## Proteome of Chlamydomonas reinhardtii wild-type strain CC-125 after 24 h of high light [1-213 of 2988]

Cells of the wild-type green alga Chlamydomonas reinhardtii strain CC-125 were grown photoautotrophically, without acetate, in TP medium under low light. They were then shifted to high light (500 µmol photons m-2 s-1) for 24 h and whole cells were analysed. CC-125 is the parental background of CRISPR/Cas9 knockouts of calredoxin, a calcium-dependent chloroplast thioredoxin studied for its role in redox regulation under high light.

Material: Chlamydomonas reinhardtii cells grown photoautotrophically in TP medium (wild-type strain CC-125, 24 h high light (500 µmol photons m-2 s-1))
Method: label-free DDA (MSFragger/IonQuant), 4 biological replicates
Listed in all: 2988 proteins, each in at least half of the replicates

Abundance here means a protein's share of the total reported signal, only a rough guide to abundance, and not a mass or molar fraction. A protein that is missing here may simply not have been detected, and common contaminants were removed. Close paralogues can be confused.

rank	gene	protein_name	share (%)	detected_in
1	CAH4	Mitochondrial carbonic anhydrase, beta type___(1 of 3) PTHR11002//PTHR11002:SF17 - CARBONIC ANHYDRASE // SUBFAMILY NOT NAMED	3.5	4/4
2	rbcL	Ribulose bisphosphate carboxylase large chain	2.7	4/4
3	RBCS1	Ribulose bisphosphate carboxylase small subunit, chloroplastic 1	2.4	4/4
4	LHCBM4	Light-harvesting Chlorophyll a/b binding protein of LHCII___(1 of 6) K08912 - light-harvesting complex II chlorophyll a/b binding protein 1 (LHCB1)	2.1	4/4
5	GAPA	Glyceraldehyde-3-phosphate dehydrogenase A, chloroplastic	1.5	4/4
6	LHCBM1	Light-harvesting Chlorophyll a/b binding protein of LHCII___(1 of 3) K08913 - light-harvesting complex II chlorophyll a/b binding protein 2 (LHCB2)	1.3	4/4
7	LHCBM3	Light-harvesting complex II chlorophyll a/b binding protein M3___(1 of 6) K08912 - light-harvesting complex II chlorophyll a/b binding protein 1 (LHCB1)	1.2	4/4
8	PETE	Plastocyanin, chloroplastic	1.2	4/4
9	ALDCHL	Fructose-bisphosphate aldolase 1, chloroplastic	1.1	4/4
10	Lhcb4	Chlorophyll a-b binding protein CP29	1	4/4
11	LHCBM2	Light-harvesting protein of photosystem II___(1 of 3) K08913 - light-harvesting complex II chlorophyll a/b binding protein 2 (LHCB2)	0.94	4/4
12	EEF1A3	Putative eukaryotic translation initiation factor 1 alpha___(1 of 1) KOG0459 - Polypeptide release factor 3	0.83	4/4
13	PSBP	Oxygen-evolving enhancer protein 2, chloroplastic	0.81	4/4
14	HTB2	Histone H2B___(1 of 27) K11252 - histone H2B (H2B)	0.75	4/4
15	PSBO	Photosystem II Oxygen Evolution Enhancer protein 1___(1 of 1) K02716 - photosystem II oxygen-evolving enhancer protein 1 (psbO)	0.71	4/4
16	LHCB5		0.67	4/4
17	LHCA1		0.67	4/4
18	PSBQ	Oxygen-evolving enhancer protein 3, chloroplastic	0.65	4/4
19	SAH1	S-Adenosyl homocysteine hydrolase___(1 of 1) 3.3.1.1 - Adenosylhomocysteinase / SAHase	0.62	4/4
20	LHCA8	Light-harvesting protein of photosystem I___(1 of 3) K08911 - light-harvesting complex I chlorophyll a/b binding protein 5 (LHCA5)	0.57	4/4
21	HAV2	Histone H2A variant___(1 of 1) KOG1757 - Histone 2A	0.57	4/4
22	atpA	ATP synthase subunit alpha, chloroplastic	0.56	4/4
23	LHCBM5	Light-harvesting Chlorophyll a/b binding protein of LHCII___(1 of 6) K08912 - light-harvesting complex II chlorophyll a/b binding protein 1 (LHCB1)	0.56	4/4
24	PGK1	Phosphoglycerate kinase, chloroplast precursor___(1 of 1) 2.7.2.3 - Phosphoglycerate kinase	0.55	4/4
25	atpB	ATP synthase subunit beta, chloroplastic	0.53	4/4
26	CGLD37	glycine-rich RNA-binding protein___(1 of 90) PF00076 - RNA recognition motif. (a.k.a. RRM, RBD, or RNP domain) (RRM_1)	0.51	4/4
27	LCI5	Low-CO2-inducible protein 5	0.49	4/4
28	FNR1	Ferredoxin-NADP reductase, chloroplast___(1 of 1) 1.18.1.2 - Ferredoxin--NADP(+) reductase	0.49	4/4
29	H4-I	Histone H4	0.48	4/4
30	PRX1	2-cys Peroxiredoxin___(1 of 1) PTHR10681//PTHR10681:SF108 - THIOREDOXIN PEROXIDASE // 2-CYS PEROXIREDOXIN BAS1, CHLOROPLASTIC	0.47	4/4
31	psbD	Photosystem II D2 protein	0.46	4/4
32	CHLRE_13g581650v5	Uncharacterized protein	0.44	4/4
33	METM	S-adenosylmethionine synthase	0.44	4/4
34	petA	Cytochrome f	0.43	4/4
35	LHCA5	Light-harvesting protein 5 of photosystem I___(1 of 2) K08910 - light-harvesting complex I chlorophyll a/b binding protein 4 (LHCA4)	0.43	4/4
36	psbC	Photosystem II CP43 reaction center protein	0.42	4/4
37	PSAF	Photosystem I reaction center subunit III, chloroplastic	0.41	4/4
38	LHCA6	Light-harvesting protein of photosystem I___(1 of 2) K08910 - light-harvesting complex I chlorophyll a/b binding protein 4 (LHCA4)	0.41	4/4
39	RPP2	Acidic ribosomal protein P2___(1 of 1) K02943 - large subunit ribosomal protein LP2 (RP-LP2, RPLP2)	0.41	4/4
40	TRK1	Transketolase___(1 of 1) 2.2.1.1 - Transketolase / Glycoaldehyde transferase	0.4	4/4
41	UBQ2	Bi-ubiquitin___(1 of 1) K12158 - ubiquitin-like protein Nedd8 (NEDD8)	0.4	4/4
42	CAH1	Carbonic anhydrase 1	0.39	4/4
43	psbB	Photosystem II CP47 reaction center protein	0.39	4/4
44	LHCA7	Light-harvesting protein of photosystem I___(1 of 3) K08911 - light-harvesting complex I chlorophyll a/b binding protein 5 (LHCA5)	0.38	4/4
45	psaB	Photosystem I P700 chlorophyll a apoprotein A2	0.36	4/4
46	TUBA1	Tubulin alpha-1 chain	0.36	4/4
47	psaA	Photosystem I P700 chlorophyll a apoprotein A1	0.36	4/4
48	CCP1		0.35	4/4
49	TUBB1	Tubulin beta-1/beta-2 chain	0.35	4/4
50	FSD1	Fe superoxide dismutase___(1 of 1) PTHR11404//PTHR11404:SF8 - SUPEROXIDE DISMUTASE 2 // SUPEROXIDE DISMUTASE	0.35	4/4
51	SEBP1	Sedoheptulose-1,7-bisphosphatase___(1 of 2) 3.1.3.37 - Sedoheptulose-bisphosphatase / Sedoheptulose-1,7-bisphosphatase	0.35	4/4
52	GP2		0.35	4/4
53	ACP2	Acyl-carrier protein 2___(1 of 1) PTHR20863:SF28 - ACYL CARRIER PROTEIN 4, CHLOROPLASTIC	0.34	4/4
54	PRKA	Phosphoribulokinase, chloroplastic	0.34	4/4
55	PSAG	Photosystem I reaction center subunit V, chloroplastic	0.33	4/4
56	PSBR	Photosystem II protein PSBR, chloroplastic	0.33	4/4
57	CHLRE_06g263250v5	unknown protein//	0.31	4/4
58	RPP0	Acidic ribosomal protein P0, Ribosomal protein L10___(1 of 1) K02941 - large subunit ribosomal protein LP0 (RP-LP0, RPLP0)	0.29	4/4
59	psbE	Cytochrome b559 subunit alpha	0.29	4/4
60	HTR13	Histone H3___(1 of 34) K11253 - histone H3 (H3)	0.29	3/4
61	METE		0.28	4/4
62	LHCSR3.2	Stress-related chlorophyll a/b binding protein 3___(1 of 3) K08907 - light-harvesting complex I chlorophyll a/b binding protein 1 (LHCA1)	0.27	4/4
63	HSP70A	Heat shock protein 70A___(1 of 1) K03283 - heat shock 70kDa protein 1/8 (HSPA1_8)	0.27	4/4
64	PSAN	Photosystem I reaction center subunit N___(1 of 1) K02701 - photosystem I subunit PsaN (psaN)	0.27	4/4
65	psaD	Photosystem I reaction center subunit II, chloroplastic	0.27	4/4
66	LHCA9	Light-harvesting protein of photosystem I___(1 of 3) K08911 - light-harvesting complex I chlorophyll a/b binding protein 5 (LHCA5)	0.26	4/4
67	petB	Cytochrome b6	0.26	4/4
68	LHCA2	Light-harvesting protein of photosystem I___(1 of 24) PTHR21649 - CHLOROPHYLL A/B BINDING PROTEIN	0.26	4/4
69	EFG2	Ribosomal protein S5/Elongation Factor G/III/V family protein___(1 of 1) K03234 - elongation factor 2 (EEF2)	0.26	4/4
70	psbA	Photosystem II protein D1	0.25	4/4
71	LCIB	Low-CO2-inducible protein B	0.25	4/4
72	LHCA4	light-harvesting protein of photosystem I___(1 of 1) K08908 - light-harvesting complex I chlorophyll a/b binding protein 2 (LHCA2)	0.24	4/4
73	FTT1	14-3-3-like protein	0.24	4/4
74	COP1	Chlamyopsin 1	0.24	4/4
75	LCIC	Low-CO2 inducible protein C	0.24	4/4
76	VDAC2	Voltage-dependent anion-selective channel protein___(1 of 2) K15040 - voltage-dependent anion channel protein 2 (VDAC2)	0.23	4/4
77	FAP103	Flagellar Associated Protein 103___(1 of 4) K00940 - nucleoside-diphosphate kinase (ndk, NME)	0.23	4/4
78	PGH1	Enolase___(1 of 1) 4.2.1.11 - Phosphopyruvate hydratase / Enolase	0.22	4/4
79	ATP1A	Mitochondrial F1F0 ATP synthase, alpha subunit___(1 of 1) K02132 - F-type H+-transporting ATPase subunit alpha (ATPeF1A, ATP5A1, ATP1)	0.22	4/4
80	PETO	Cytochrome b6-f complex subunit petO, chloroplastic	0.22	4/4
81	LHCA3	light-harvesting chlorophyll-a/b protein of photosystem I (Type III)___(1 of 1) PTHR21649:SF14 - PSI TYPE III CHLOROPHYLL A/B-BINDING PROTEIN	0.22	4/4
82	FTT2	14-3-3 protein___(1 of 2) K06630 - 14-3-3 protein epsilon (YWHAE)	0.22	4/4
83	RPL7A	Cytosolic 80S ribosomal protein L7a___(1 of 1) K02936 - large subunit ribosomal protein L7Ae (RP-L7Ae, RPL7A)	0.21	4/4
84	RPS14	Small ribosomal subunit protein uS11	0.21	4/4
85	CHLRE_07g321800v5	unknown protein//	0.21	4/4
86	CHLREDRAFT_168484	Small ribosomal subunit protein eS1	0.21	4/4
87	FAP102	Flagellar Associated Protein 102___(1 of 20) PF02469	0.2	4/4
88	tufA	Elongation factor Tu, chloroplastic	0.2	4/4
89	PSAL	Photosystem I reaction center subunit L___(1 of 1) K02699 - photosystem I subunit XI (psaL)	0.2	4/4
90	RPL14	Cytosolic 80S ribosomal protein L14___(1 of 1) K02875 - large subunit ribosomal protein L14e (RP-L14e, RPL14)	0.2	4/4
91	HSP70B	Heat shock protein 70B___(1 of 1) PTHR19375//PTHR19375:SF147 - HEAT SHOCK PROTEIN 70KDA // SUBFAMILY NOT NAMED	0.2	4/4
92	RCA1	rubisco activase___(1 of 2) KOG0651 - 26S proteasome regulatory complex, ATPase RPT4	0.2	4/4
93	RPL27A	Cytosolic 80S ribosomal protein L27a___(1 of 1) K02900 - large subunit ribosomal protein L27Ae (RP-L27Ae, RPL27A)	0.2	4/4
94	RPS17	Cytosolic 80S ribosomal protein S17___(1 of 1) K02962 - small subunit ribosomal protein S17e (RP-S17e, RPS17)	0.19	4/4
95	RPS13	Cytosolic 80S ribosomal protein S13___(1 of 1) K02953 - small subunit ribosomal protein S13e (RP-S13e, RPS13)	0.19	4/4
96	RPL27	Cytosolic 80S ribosomal protein L27___(1 of 1) K02901 - large subunit ribosomal protein L27e (RP-L27e, RPL27)	0.19	4/4
97	RPS4	Cytosolic 80S ribosomal protein S4___(1 of 1) K02987 - small subunit ribosomal protein S4e (RP-S4e, RPS4)	0.19	4/4
98	GLN2	Glutamine synthetase___(1 of 2) PTHR20852:SF57 - GLUTAMINE SYNTHETASE 2 CYTOPLASMIC	0.19	4/4
99	RPS18	Cytosolic 80S ribosomal protein S18___(1 of 1) K02964 - small subunit ribosomal protein S18e (RP-S18e, RPS18)	0.18	4/4
100	RPS6	Cytosolic 80S ribosomal protein S6___(1 of 1) K02991 - small subunit ribosomal protein S6e (RP-S6e, RPS6)	0.18	4/4
101	ABT	ADP,ATP carrier protein	0.18	4/4
102	RPL13	Cytosolic 80S ribosomal protein L12___(1 of 1) K02873 - large subunit ribosomal protein L13e (RP-L13e, RPL13)	0.18	4/4
103	RPL3	Cytosolic 80S ribosomal protein L3___(1 of 1) K02925 - large subunit ribosomal protein L3e (RP-L3e, RPL3)	0.17	4/4
104	RPL10A	Cytosolic 80S ribosomal protein L10a___(1 of 1) K02865 - large subunit ribosomal protein L10Ae (RP-L10Ae, RPL10A)	0.17	4/4
105	RPL4	Ribosomal protein L4___(1 of 1) K02930 - large subunit ribosomal protein L4e (RP-L4e, RPL4)	0.17	4/4
106	CYN19-2	Cyclophilin___(1 of 4) K01802 - peptidylprolyl isomerase (E5.2.1.8)	0.17	4/4
107	RPL35	Cytosolic 80S ribosomal protein L35___(1 of 1) K02918 - large subunit ribosomal protein L35e (RP-L35e, RPL35)	0.17	4/4
108	RPS8	Cytosolic 80S ribosomal protein S8___(1 of 1) K02995 - small subunit ribosomal protein S8e (RP-S8e, RPS8)	0.16	4/4
109	ppa1	Soluble inorganic pyrophosphatase 1, chloroplastic	0.16	4/4
110	RB60	Protein disulfide isomerase 1___(1 of 1) K09580 - protein disulfide-isomerase A1 (PDIA1, P4HB)	0.16	4/4
111	PSAH	Photosystem I reaction center subunit VI, chloroplastic	0.16	4/4
112	FAP303	Flagellar Associated Protein 303___(1 of 3) PTHR13780//PTHR13780:SF49 - AMP-ACTIVATED PROTEIN KINASE, GAMMA REGULATORY SUBUNIT // SUBFAMILY NOT NAMED	0.16	4/4
113	atpF	ATP synthase subunit b, chloroplastic	0.16	4/4
114	CHLRE_05g234637v5	(1 of 1) K02957 - small subunit ribosomal protein S15Ae (RP-S15Ae, RPS15A)	0.16	4/4
115	CHLRE_09g394436v5	(1 of 1) PF03030 - Inorganic H+ pyrophosphatase (H_PPase)	0.16	4/4
116	TEF8	TPM domain-containing protein	0.16	4/4
117	AAA1	Plastidic ADP/ATP translocase___(1 of 3) K03301 - ATP:ADP antiporter, AAA family (TC.AAA)	0.16	4/4
118	ENR1	Enoyl-[acyl-carrier-protein] reductase___(1 of 1) 1.3.1.9 - Enoyl-[acyl-carrier-protein] reductase (NADH) / NADH-specific enoyl-ACP reductase	0.16	4/4
119	PSAK	Photosystem I reaction center subunit psaK, chloroplastic	0.16	2/4
120	RPL13A	Cytosolic 80S ribosomal protein L13a___(1 of 1) K02872 - large subunit ribosomal protein L13Ae (RP-L13Ae, RPL13A)	0.16	4/4
121	RPS9	Cytosolic 80S ribosomal protein S9___(1 of 1) K02997 - small subunit ribosomal protein S9e (RP-S9e, RPS9)	0.16	4/4
122	RPL18A	Cytosolic 80S ribosomal protein L18a___(1 of 1) K02882 - large subunit ribosomal protein L18Ae (RP-L18Ae, RPL18A)	0.15	4/4
123	RPL7	Cytosolic 80S ribosomal protein L7___(1 of 1) K02937 - large subunit ribosomal protein L7e (RP-L7e, RPL7)	0.15	4/4
124	CHLRE_13g573351v5	(1 of 1) K02960 - small subunit ribosomal protein S16e (RP-S16e, RPS16)	0.15	4/4
125	GBLP	Small ribosomal subunit protein RACK1	0.15	4/4
126	CHLRE_16g660150v5	(1 of 1) K02969 - small subunit ribosomal protein S20e (RP-S20e, RPS20)	0.15	4/4
127	ATP2	ATP synthase subunit beta, mitochondrial	0.15	4/4
128	FBP2	Fructose-1,6-bisphosphatase___(1 of 1) K03841 - fructose-1,6-bisphosphatase I (FBP, fbp)	0.15	4/4
129	CHLRE_01g050950v5	(1 of 1) 1.3.1.83 - Geranylgeranyl diphosphate reductase / Geranylgeranyl reductase	0.15	4/4
130	RPL9	Cytosolic 80S ribosomal protein L9___(1 of 1) K02940 - large subunit ribosomal protein L9e (RP-L9e, RPL9)	0.15	4/4
131	CHLRE_10g433950v5	(1 of 2) PTHR33222//PTHR33222:SF3 - FAMILY NOT NAMED // PROTEIN CURVATURE THYLAKOID 1C, CHLOROPLASTIC	0.15	3/4
132	FMG2	Flagella Membrane Glycoprotein 1B___(1 of 1) KOG1218 - Proteins containing Ca2+-binding EGF-like domains	0.15	4/4
133	MDY4	Malate dehydrogenase 4___(1 of 3) K00026 - malate dehydrogenase (MDH2)	0.14	4/4
134	GBP1	G-strand telomere binding protein___(1 of 3) PTHR23003 - RNA RECOGNITION MOTIF RRM DOMAIN CONTAINING PROTEIN	0.14	4/4
135	RPL10	Cytosolic 80S ribosomal protein L10___(1 of 1) K02866 - large subunit ribosomal protein L10e (RP-L10e, RPL10)	0.14	4/4
136	CARB1	Biotin carboxylase___(1 of 1) K01961 - acetyl-CoA carboxylase, biotin carboxylase subunit (accC)	0.14	4/4
137	FTSH2		0.14	4/4
138	RPL24	Cytosolic 80S ribosomal protein L4___(1 of 1) PTHR10792:SF1 - 60S RIBOSOMAL PROTEIN L24	0.14	4/4
139	ATPC	ATP synthase gamma chain, chloroplastic	0.14	4/4
140	CHLRE_02g093650v5	(1 of 1) PTHR21496//PTHR21496:SF9 - FERREDOXIN-RELATED // SUBFAMILY NOT NAMED	0.14	4/4
141	RPS25	Cytosolic 80S ribosomal protein S25___(1 of 1) K02975 - small subunit ribosomal protein S25e (RP-S25e, RPS25)	0.14	4/4
142	CHLRE_12g485200v5	(1 of 18) PTHR10774 - EXTENDED SYNAPTOTAGMIN-RELATED	0.14	3/4
143	CHLRE_11g467578v5	(1 of 1) K02903 - large subunit ribosomal protein L28e (RP-L28e, RPL28)	0.14	4/4
144	RPL23A	Cytosolic 80S ribosomal protein L23a___(1 of 1) K02893 - large subunit ribosomal protein L23Ae (RP-L23Ae, RPL23A)	0.14	4/4
145	DII4	Actin	0.14	4/4
146	PRPL15	Chloroplast ribosomal protein L15___(1 of 1) PTHR12934//PTHR12934:SF11 - 50S RIBOSOMAL PROTEIN L15 // 50S RIBOSOMAL PROTEIN L15, CHLOROPLASTIC	0.14	4/4
147	RPL36	Cytosolic 80S ribosomal protein L36___(1 of 1) K02920 - large subunit ribosomal protein L36e (RP-L36e, RPL36)	0.14	4/4
148	FAP24	Flagellar Associated Protein 24	0.14	4/4
149	RPS15	Cytosolic 80S ribosomal protein S15___(1 of 1) K02958 - small subunit ribosomal protein S15e (RP-S15e, RPS15)	0.14	4/4
150	CHLRE_06g261450v5	High mobility group protein___(1 of 1) K10802 - high mobility group protein B1 (HMGB1)	0.14	3/4
151	RPL18	Cytosolic 80S ribosomal protein L18___(1 of 1) K02883 - large subunit ribosomal protein L18e (RP-L18e, RPL18)	0.13	4/4
152	CYN20-3	Cyclophilin___(1 of 5) K03768 - peptidyl-prolyl cis-trans isomerase B (cyclophilin B)	0.13	4/4
153	PSB27	conserved expressed protein involved in PSII biogenesis___(1 of 1) K08902 - photosystem II Psb27 protein (psb27)	0.13	4/4
154	RPL22	Cytosolic 80S ribosomal protein L22___(1 of 1) K02891 - large subunit ribosomal protein L22e (RP-L22e, RPL22)	0.13	4/4
155	FAP355	Histone-like Flagellar Associated protein___(1 of 1) PF00216 - Bacterial DNA-binding protein (Bac_DNA_binding)	0.13	4/4
156	PMA2	P-type ATPase/cation transporter, plasma membrane___(1 of 3) K01535 - H+-transporting ATPase (E3.6.3.6)	0.13	4/4
157	RPL34	Cytosolic 80S ribosomal protein L34___(1 of 1) K02915 - large subunit ribosomal protein L34e (RP-L34e, RPL34)	0.13	3/4
158	ATPD	ATP synthase delta chain, chloroplastic	0.13	4/4
159	CYC1	Cytochrome c	0.13	4/4
160	EIF4A	Eukaryotic initiation factor 4A___(1 of 1) PTHR24031//PTHR24031:SF308 - RNA HELICASE // SUBFAMILY NOT NAMED	0.13	4/4
161	RPL6	Cytosolic 80S ribosomal protein L6___(1 of 1) K02934 - large subunit ribosomal protein L6e (RP-L6e, RPL6)	0.13	4/4
162	RPL21	Cytosolic 80S ribosomal protein L21___(1 of 1) K02889 - large subunit ribosomal protein L21e (RP-L21e, RPL21)	0.13	4/4
163	PHC15	Pherophorin-chlamydomonas homolog 15___(1 of 70) PF12499 - Pherophorin (DUF3707)	0.13	4/4
164	PSAE	Photosystem I reaction center subunit IV, chloroplastic	0.13	4/4
165	PRPL1	Chloroplast ribosomal protein L1___(1 of 1) K02863 - large subunit ribosomal protein L1 (RP-L1, MRPL1, rplA)	0.13	4/4
166	petC	Cytochrome b6-f complex iron-sulfur subunit, chloroplastic	0.12	4/4
167	MDN1	NAD-dependent malate dehydrogenase, chloroplastic___(1 of 1) PTHR11540//PTHR11540:SF14 - MALATE AND LACTATE DEHYDROGENASE // MALATE DEHYDROGENASE, CHLOROPLASTIC	0.12	4/4
168	RPL17	Cytosolic 80S ribosomal protein L17___(1 of 1) K02880 - large subunit ribosomal protein L17e (RP-L17e, RPL17)	0.12	4/4
169	BIP1	Endoplasmic reticulum associated Hsp70 protein___(1 of 2) K09490 - heat shock 70kDa protein 5 (HSPA5, BIP)	0.12	4/4
170	RPS26	Cytosolic 80S ribosomal protein S26___(1 of 1) K02976 - small subunit ribosomal protein S26e (RP-S26e, RPS26)	0.12	4/4
171	AAI1	Acetohydroxy acid isomeroreductase___(1 of 1) 1.1.1.86 - Ketol-acid reductoisomerase (NADP(+)) / Dihydroxyisovalerate dehydrogenase (isomerizing)	0.12	4/4
172	FAP211	Flagellar Associated Protein 211	0.12	4/4
173	RPS7	Cytosolic 80S ribosomal protein S7___(1 of 1) K02993 - small subunit ribosomal protein S7e (RP-S7e, RPS7)	0.12	4/4
174	RPS24	Cytosolic 80S ribosomal protein S24___(1 of 1) K02974 - small subunit ribosomal protein S24e (RP-S24e, RPS24)	0.12	4/4
175	MDY5	NADP-Malate Dehydrogenase___(1 of 1) 1.1.1.82	0.12	4/4
176	RPL8	Cytosolic 80S ribosomal protein L8___(1 of 1) K02938 - large subunit ribosomal protein L8e (RP-L8e, RPL8)	0.12	4/4
177	FAP162	Flagellar Associated Protein 162	0.12	4/4
178	PRX2	2-cys Peroxiredoxin___(1 of 3) K03386 - peroxiredoxin (alkyl hydroperoxide reductase subunit C)	0.12	4/4
179	FAP310	Flagellar Associated Protein 310	0.11	4/4
180	CHLRE_13g604650v5	(1 of 1) PTHR10804//PTHR10804:SF11 - PROTEASE FAMILY M24 METHIONYL AMINOPEPTIDASE, AMINOPEPTIDASE P // PROLIFERATION-ASSOCIATED PROTEIN 2G4	0.11	4/4
181	RPS5	Cytosolic 80S ribosomal protein S5___(1 of 1) K02989 - small subunit ribosomal protein S5e (RP-S5e, RPS5)	0.11	4/4
182	FAP357	Flagellar Asociated Protein 357___(1 of 1) K03626 - nascent polypeptide-associated complex subunit alpha (EGD2, NACA)	0.11	4/4
183	UPT1	UDP-Arabinosyl mutase. .___(1 of 1) 5.4.99.30 - UDP-arabinopyranose mutase	0.11	4/4
184	FTSH1		0.11	4/4
185	RPE1		0.11	4/4
186	HSP90A	Heat shock protein 90A___(1 of 1) K04079 - molecular chaperone HtpG (htpG, HSP90A)	0.11	4/4
187	RPS2	Cytosolic 80S ribosomal protein S2___(1 of 1) K02981 - small subunit ribosomal protein S2e (RP-S2e, RPS2)	0.11	4/4
188	CHLRE_48g761197v5	(1 of 2) K02906 - large subunit ribosomal protein L3 (RP-L3, MRPL3, rplC)	0.11	4/4
189	RPS11	Cytosolic 80S ribosomal protein S11___(1 of 1) K02949 - small subunit ribosomal protein S11e (RP-S11e, RPS11)	0.11	4/4
190	RPS10	Cytosolic 80S ribosomal protein S10___(1 of 1) K02947 - small subunit ribosomal protein S10e (RP-S10e, RPS10)	0.11	4/4
191	PRPL9	Chloroplast ribosomal protein L9___(1 of 1) K02939 - large subunit ribosomal protein L9 (RP-L9, MRPL9, rplI)	0.11	4/4
192	MCP14	Mitochondrial substrate carrier protein___(1 of 1) K15104 - solute carrier family 25 (mitochondrial oxoglutarate transporter), member 11 (SLC25A11, OGC)	0.11	4/4
193	RB38	Chloroplast-targeted RNA-binding protein___(1 of 2) PTHR10302:SF8 - PROTEIN OSB2, CHLOROPLASTIC-RELATED	0.11	4/4
194	RPL19	Cytosolic 80S ribosomal protein L19___(1 of 1) K02885 - large subunit ribosomal protein L19e (RP-L19e, RPL19)	0.11	4/4
195	CHLRE_04g222700v5	Elongation Factor 3 and ABC transporter___(1 of 2) K03235 - elongation factor 3 (EF3, TEF3)	0.1	4/4
196	RPL11	Cytosolic 80S ribosomal protein L11___(1 of 1) K02868 - large subunit ribosomal protein L11e (RP-L11e, RPL11)	0.1	4/4
197	KAS1		0.1	4/4
198	CHLRE_03g158900v5	Dihydrolipoamide acetyltransferase component of pyruvate dehydrogenase complex	0.1	4/4
199	GSA	Glutamate-1-semialdehyde 2,1-aminomutase, chloroplastic	0.1	4/4
200	GP1	Vegetative cell wall protein gp1	0.1	4/4
201	VDAC1	Voltage-dependent anion-selective channel protein___(1 of 2) K15040 - voltage-dependent anion channel protein 2 (VDAC2)	0.1	4/4
202	RPS19	Cytosolic 80S ribosomal protein S19___(1 of 1) K02966 - small subunit ribosomal protein S19e (RP-S19e, RPS19)	0.1	4/4
203	EFG1	Chloroplast elongation factor G___(1 of 1) K02355 - elongation factor G (fusA, GFM, EFG)	0.1	4/4
204	PBGD1	Porphobilinogen deaminase___(1 of 2) 2.5.1.61 - Hydroxymethylbilane synthase / Uroporphyrinogen synthetase	0.1	4/4
205	STA1		0.1	4/4
206	CRT2	Calreticulin	0.1	4/4
207	CLPD1	ClpD chaperone, Hsp100 family___(1 of 1) K03696 - ATP-dependent Clp protease ATP-binding subunit ClpC (clpC)	0.097	4/4
208	CAS1	Rhodanese-like Ca-sensing receptor___(1 of 25) PF00581 - Rhodanese-like domain (Rhodanese)	0.097	4/4
209	COX90	Mitochondrial cytochrome c oxidase subunit	0.097	4/4
210	ALAD	Delta-aminolevulinic acid dehydratase___(1 of 1) 4.2.1.24 - Porphobilinogen synthase / Delta-aminolevulinic acid dehydratase	0.097	4/4
211	THI1	Thiamine thiazole synthase, chloroplastic	0.097	4/4
212	TEF9	conserved expressed protein, possible chloroplast localization___(1 of 2) PF13301 - Protein of unknown function (DUF4079) (DUF4079)	0.096	3/4
213	RAN1	Ran-like small GTPase___(1 of 1) K07936 - GTP-binding nuclear protein Ran (RAN)	0.095	4/4

The most abundant proteins are the carbon-fixing and light-harvesting machinery of the chloroplast: both Rubisco subunits, Calvin–Benson cycle enzymes such as GAPA, aldolase and sedoheptulose-1,7-bisphosphatase, and many LHCII and LHCI antenna proteins. The mitochondrial carbonic anhydrase CAH4 ranks first, and CAH1 and LCI5 are also near the top. These three belong to the CO2-concentrating mechanism, which Chlamydomonas induces when it grows on limited inorganic carbon under photoautotrophic conditions.